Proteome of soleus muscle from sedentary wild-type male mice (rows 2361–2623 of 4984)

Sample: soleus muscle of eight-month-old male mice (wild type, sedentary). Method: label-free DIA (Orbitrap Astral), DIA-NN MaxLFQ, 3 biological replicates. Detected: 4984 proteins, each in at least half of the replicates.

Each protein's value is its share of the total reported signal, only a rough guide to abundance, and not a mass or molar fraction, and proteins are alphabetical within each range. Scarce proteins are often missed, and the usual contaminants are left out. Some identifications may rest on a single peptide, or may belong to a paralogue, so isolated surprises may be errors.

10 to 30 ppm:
- Palmitoyl-protein thioesterase ABHD10, mitochondrial (Abhd10)
- Apoptotic chromatin condensation inducer in the nucleus (Acin1)
- Peroxisomal acyl-coenzyme A oxidase 3 (Acox3)
- Long-chain-fatty-acid--CoA ligase 4 (Acsl4)
- Actin-related protein 10 (Actr10)
- Gamma-adducin (Add3)
- ADP-dependent glucokinase (Adpgk)
- N(4)-(beta-N-acetylglucosaminyl)-L-asparaginase (Aga)
- Acylglycerol kinase, mitochondrial (Agk)
- A-kinase anchor protein 12 (Akap12)
- Aldehyde dehydrogenase family 3 member A2 (Aldh3a2)
- Adenine nucleotide translocase lysine N-methyltransferase (Antkmt)
- Anthrax toxin receptor 2 (Antxr2)
- Apoptosis inhibitor 5 (Api5)
- Apolipoprotein E (Apoe)
- ADP-ribosylation factor GTPase-activating protein 2 (Arfgap2)
- Rho GTPase-activating protein 1 (Arhgap1)
- Rho guanine nucleotide exchange factor 7 (Arhgef7)
- Armadillo repeat-containing protein 10 (Armc10)
- Argininosuccinate lyase (Asl)
- Tether containing UBX domain for GLUT4 (Aspscr1)
- Atlastin-3 (Atl3)
- Ataxin-10 (Atxn10)
- Zinc-alpha-2-glycoprotein (Azgp1)
- BAG family molecular chaperone regulator 1 (Bag1)
- Bridge-like lipid transfer protein family member 1 (Bltp1)
- Voltage-dependent calcium channel subunit alpha-2/delta-2 (Cacna2d2)
- Mitochondrial potassium channel (Ccdc51)
- Coiled-coil domain-containing protein 97 (Ccdc97)
- ADP-ribosyl cyclase/cyclic ADP-ribose hydrolase 1 (Cd38)
- Ubiquitin-conjugating enzyme E2 R1 (Cdc34)
- Protein CEBPZOS (Cebpzos)
- Cardiac-enriched FHL2-interacting protein (CEFIP)
- CUGBP Elav-like family member 2 (Celf2)
- Cilia- and flagella-associated protein 58 (Cfap58)
- Chromodomain-helicase-DNA-binding protein 4 (Chd4)
- Chitinase domain-containing protein 1 (Chid1)
- Calcineurin B homologous protein 1 (Chp1)
- Chromatin target of PRMT1 protein (Chtop)
- CLIP-associating protein 1 (Clasp1)
- CLIP-associating protein 2 (Clasp2)
- UMP-CMP kinase 2, mitochondrial (Cmpk2)
- Protein canopy homolog 2 (Cnpy2)
- Conserved oligomeric Golgi complex subunit 6 (Cog6)
- COP9 signalosome complex subunit 8 (Cops8)
- Catenin delta-1 (Ctnnd1)
- Sterol 26-hydroxylase, mitochondrial (Cyp27a1)
- Uncharacterized protein C6orf47 homolog (D17h6s53e)
- UPF0462 protein C4orf33 homolog (D3Ertd751e)
- Aspartate--tRNA ligase, mitochondrial (Dars2)
- DDB1- and CUL4-associated factor 8 (Dcaf8)
- m7GpppX diphosphatase (Dcps)
- Dynactin subunit 6 (Dctn6)
- DENN domain-containing protein 4B (Dennd4b)
- Dihydroorotate dehydrogenase (quinone), mitochondrial (Dhodh)
- Dehydrogenase/reductase SDR family member 1 (Dhrs1)
- ATP-dependent RNA helicase DHX15 (Dhx15)
- Diablo IAP-binding mitochondrial protein (Diablo)
- Disco-interacting protein 2 homolog C (Dip2c)
- DnaJ homolog subfamily A member 1 (Dnaja1)
- DnaJ homolog subfamily C member 30, mitochondrial (Dnajc30)
- DnaJ homolog subfamily C member 7 (Dnajc7)
- DnaJ homolog subfamily C member 8 (Dnajc8)
- Dynamin-3 (Dnm3)
- Dipeptidase 1 (Dpep1)
- Dipeptidyl peptidase 9 (Dpp9)
- Nondiscriminating glutamyl-tRNA synthetase EARS2, mitochondrial (Ears2)
- Extracellular matrix protein 1 (Ecm1)
- Etoposide-induced protein 2.4 (Ei24)
- Translation initiation factor eIF2B subunit alpha (Eif2b1)
- Eukaryotic translation initiation factor 2B, subunit 3 (Eif2b3)
- Translation initiation factor eIF2B subunit epsilon (Eif2b5)
- Eukaryotic translation initiation factor 3 subunit K (Eif3k)
- ER membrane protein complex subunit 4 (Emc4)
- Bis(5'-adenosyl)-triphosphatase enpp4 (Enpp4)
- Ectonucleoside triphosphate diphosphohydrolase 2 (Entpd2)
- Ephrin type-B receptor 4 (Ephb4)
- Epsin-1 (Epn1)
- Limbin (Evc2)
- Exocyst complex component 5 (Exoc5)
- FAS-associated factor 1 (Faf1)
- Protein FAM114A2 (Fam114a2)
- Protein FAM136A (Fam136a)
- F-box only protein 22 (Fbxo22)
- Peptidyl-prolyl cis-trans isomerase FKBP9 (Fkbp9)
- Ketosamine-3-kinase (Fn3krp)
- N-acetylgalactosamine kinase (Galk2)
- Galactose mutarotase (Galm)
- Neutral alpha-glucosidase C (Ganc)
- Guanylate-binding protein 6 (Gbp6)
- Glutaredoxin-2, mitochondrial (Glrx2)
- Guanine nucleotide-binding protein G(q) subunit alpha (Gnaq)
- Golgin subfamily A member 5 (Golga5)
- Glutathione S-transferase Mu 4 (Gstm4)
- Glutathione S-transferase theta-1 (Gstt1)
- GTP-binding protein 1 (Gtpbp1)
- Guanylate cyclase soluble subunit beta-1 (Gucy1b1)
- H-2 class I histocompatibility antigen, Q10 alpha chain (H2-Q10)
- GDH/6PGL endoplasmic bifunctional protein (H6pd)
- Very-long-chain (3R)-3-hydroxyacyl-CoA dehydratase 3 (Hacd3)
- Probable E3 ubiquitin-protein ligase HERC4 (Herc4)
- Protein Hikeshi (Hikeshi)
- Signal peptide peptidase (Hm13)
- Heterogeneous nuclear ribonucleoprotein A0 (Hnrnpa0)
- Haptoglobin (Hp)
- Heat shock 70 kDa protein 12A (Hspa12a/Hspa12b)
- Immunoglobulin kappa variable 10-96 (Igkv10-96)
- Immunoglobulin kappa chain variable 6-17 (Igkv6-17)
- Iron-sulfur cluster assembly 2 homolog, mitochondrial (Isca2)
- Ubiquitin-like protein ISG15 (Isg15)
- IST1 homolog (Ist1)
- Protein jagunal homolog 1 (Jagn1)
- ATP-sensitive inward rectifier potassium channel 11 (Kcnj11)
- Ragulator complex protein LAMTOR1 (Lamtor1)
- Protein lin-7 homolog C (Lin7c)
- Alpha-2-macroglobulin receptor-associated protein (Lrpap1)
- Leucine-rich repeat-containing protein 30 (Lrrc30)
- U6 snRNA-associated Sm-like protein LSm4 (Lsm4)
- LYR motif-containing protein 1 (Lyrm1)
- Protein LZIC (Lzic)
- Cation-dependent mannose-6-phosphate receptor (M6pr)
- E3 ubiquitin-protein ligase MARCHF5 (Marchf5)
- Membrane-bound acylglycerophosphatidylinositol O-acyltransferase MBOAT7 (Mboat7)
- LRP chaperone MESD (Mesd)
- Mitochondrial fission factor (Mff)
- Mitochondrial dynamics protein MID49 (Mief2)
- Myeloid leukemia factor 1 (Mlf1)
- Macrophage mannose receptor 1 (Mrc1)
- Double-strand break repair protein MRE11 (Mre11)
- Large ribosomal subunit protein uL1m (Mrpl1)
- Large ribosomal subunit protein uL2m (Mrpl2)
- Large ribosomal subunit protein mL53 (Mrpl53)
- Small ribosomal subunit protein uS14m (Mrps14)
- Small ribosomal subunit protein bS16m (Mrps16)
- Large ribosomal subunit protein mL66 (Mrps18a)
- Small ribosomal subunit protein uS2m (Mrps2)
- Small ribosomal subunit protein bS21m (Mrps21)
- Small ribosomal subunit protein mS23 (Mrps23)
- Small ribosomal subunit protein mS25 (Mrps25)
- Small ribosomal subunit protein mS26 (Mrps26)
- Metastasis-associated protein MTA2 (Mta2)
- S-methyl-5'-thioadenosine phosphorylase (Mtap)
- Phosphatidylinositol-3-phosphate phosphatase MTMR1 (Mtmr1)
- Myosin XVIIIb (Myo18b)
- Unconventional myosin-Ib (Myo1b)
- N-alpha-acetyltransferase 20 (Naa20)
- NAD kinase 2, mitochondrial (Nadk2)
- Nuclear cap-binding protein subunit 3 (Ncbp3)
- Protein NDRG1 (Ndrg1)
- Sialidase-2 (Neu2)
- NFU1 iron-sulfur cluster scaffold homolog, mitochondrial (Nfu1)
- NIF3-like protein 1 (Nif3l1)
- Nicotinamide/nicotinic acid mononucleotide adenylyltransferase 1 (Nmnat1)
- Nucleolar protein 56 (Nop56)
- Cytosolic 5'-nucleotidase 1A (Nt5c1a)
- NudC domain-containing protein 3 (Nudcd3)
- NAD(P)H pyrophosphatase NUDT13, mitochondrial (Nudt13)
- ADP-ribose pyrophosphatase, mitochondrial (Nudt9)
- Nuclear pore complex protein Nup155 (Nup155)
- Protein odr-4 homolog (Odr4)
- UDP-N-acetylglucosamine--peptide N-acetylglucosaminyltransferase 110 kDa subunit (Ogt)
- Optineurin (Optn)
- Deubiquitinase OTUD6B (Otud6b)
- Phosphofurin acidic cluster sorting protein 1 (Pacs1)
- Paralemmin-1 (Palm)
- Protein PALS2 (Pals2)
- Poly [ADP-ribose] polymerase 1 (Parp1)
- PEST proteolytic signal-containing nuclear protein (Pcnp)
- Procollagen C-endopeptidase enhancer 1 (Pcolce)
- Protein pelota homolog (Pelo)
- Geranylgeranyl transferase type-1 subunit beta (Pggt1b)
- Phosphatidylinositol 4-kinase type 2-alpha (Pi4k2a)
- GPI-anchor transamidase component PIGT (Pigt)
- Peptidyl-prolyl cis-trans isomerase NIMA-interacting 4 (Pin4)
- Pirin (Pir)
- Plexin domain-containing protein 2 (Plxdc2)
- Purine nucleoside phosphorylase (Pnp)
- Polyribonucleotide nucleotidyltransferase 1, mitochondrial (Pnpt1)
- DNA-directed RNA polymerase II subunit RPB2 (Polr2b)
- Amidophosphoribosyltransferase (Ppat)
- Peptidyl-prolyl cis-trans isomerase-like 1 (Ppil1)
- Apoptosis-stimulating of p53 protein 1 (Ppp1r13b)
- Serine/threonine-protein phosphatase 6 regulatory subunit 2 (Ppp6r2)
- Palmitoyl-protein thioesterase 1 (Ppt1)
- cAMP-dependent protein kinase catalytic subunit beta (Prkacb)
- Prosaposin (Psap)
- Polypyrimidine tract-binding protein 1 (Ptbp1/Ptbp3)
- Pentatricopeptide repeat-containing protein 2, mitochondrial (Ptcd2)
- Phosphatidylglycerophosphatase and protein-tyrosine phosphatase 1 (Ptpmt1)
- Paxillin (Pxn)
- Ras-related protein Rab-35 (Rab35)
- Ras-related protein Rab-8A (Rab8a)
- Ran-binding protein 3 (Ranbp3)
- RNA-binding protein 14 (Rbm14)
- Retinol dehydrogenase 12 (Rdh12)
- Protein RER1 (Rer1)
- Rho-associated protein kinase 1 (Rock1/Rock2)
- Replication protein A 32 kDa subunit (Rpa2)
- RUN and FYVE domain-containing protein 1 (Rufy1)
- RuvB-like 1 (Ruvbl1)
- Protein S100-A10 (S100a10)
- Histone deacetylase complex subunit SAP18 (Sap18)
- Serine--tRNA ligase, mitochondrial (Sars2)
- Secretory carrier-associated membrane protein 3 (Scamp3)
- Protein transport protein Sec31B (Sec31b)
- Translocation protein SEC63 homolog (Sec63)
- Protein sel-1 homolog 1 (Sel1l)
- Selenide, water dikinase 2 (Sephs2)
- Septin-5 (Septin5)
- Actin-histidine N-methyltransferase (Setd3)
- Histone-lysine N-methyltransferase SETD7 (Setd7)
- Splicing factor 3B subunit 1 (Sf3b1)
- Splicing factor 3B subunit 6 (Sf3b6)
- SH3 domain-binding glutamic acid-rich-like protein 3 (Sh3bgrl3)
- Mitochondrial ornithine transporter 1 (Slc25a15)
- Mitochondrial outer membrane protein SLC25A46 (Slc25a46)
- U1 small nuclear ribonucleoprotein A (Snrpa)
- Beta-2-syntrophin (Sntb2)
- Sorting nexin-12 (Snx12)
- Sulfide:quinone oxidoreductase, mitochondrial (Sqor)
- Sequestosome-1 (Sqstm1)
- Signal recognition particle subunit SRP54 (Srp54)
- Signal recognition particle 9 kDa protein (Srp9)
- Serrate RNA effector molecule homolog (Srrt)
- Serine/threonine-protein kinase 24 (Stk24)
- E3 ubiquitin-protein ligase CHIP (Stub1)
- Serine/threonine/tyrosine-interacting-like protein 2 (Styxl2)
- Sulfotransferase 1A1 (Sult1a1)
- Small ubiquitin-related modifier 1 (Sumo1)
- Phosphatidate cytidylyltransferase, mitochondrial (Tamm41)
- Tubulin-specific chaperone E (Tbce)
- Transcription elongation factor, mitochondrial (Tefm)
- Dimethyladenosine transferase 1, mitochondrial (Tfb1m)
- Transferrin receptor protein 1 (Tfrc)
- Mitochondrial import inner membrane translocase subunit Tim29 (Timm29)
- Transmembrane 9 superfamily member 2 (Tm9sf2)
- Complex I assembly factor TMEM126B, mitochondrial (Tmem126b)
- Transmembrane protein 205 (Tmem205)
- Cell cycle control protein 50A (Tmem30a)
- Tensin-2 (Tns2)
- Tumor protein D52 (Tpd52)
- Tumor protein p63-regulated gene 1-like protein (Tprg1l)
- Trafficking protein particle complex subunit 10 (Trappc10)
- Trafficking protein particle complex subunit 12 (Trappc12)
- Trafficking protein particle complex subunit 5 (Trappc5)
- Mitochondrial tRNA-specific 2-thiouridylase 1 (Trmu)
- CCA tRNA nucleotidyltransferase 1, mitochondrial (Trnt1)
- Tetratricopeptide repeat protein 7B (Ttc7b)
- Tubulin--tyrosine ligase-like protein 12 (Ttll12)
- U2 snRNP-associated SURP motif-containing protein (U2surp)
- Ubiquitin-conjugating enzyme E2 Z (Ube2z)
- E3 UFM1-protein ligase 1 (Ufl1)
- Ubiquinol-cytochrome c reductase complex assembly factor 5 (Uqcc5)
- Ubiquitin carboxyl-terminal hydrolase 10 (Usp10)
- Ubiquitin carboxyl-terminal hydrolase 13 (Usp13)
- Versican core protein (Vcan)
- Vitamin K epoxide reductase complex subunit 1-like protein 1 (Vkorc1l1)
- Vacuolar protein sorting-associated protein 26B (Vps26b)
- Vacuolar protein sorting-associated protein 45 (Vps45)
- Vacuolar protein sorting-associated protein VTA1 homolog (Vta1)
- WD repeat-containing protein 37 (Wdr37)
- Zinc finger RNA-binding protein (Zfr)
- Zyxin (Zyx)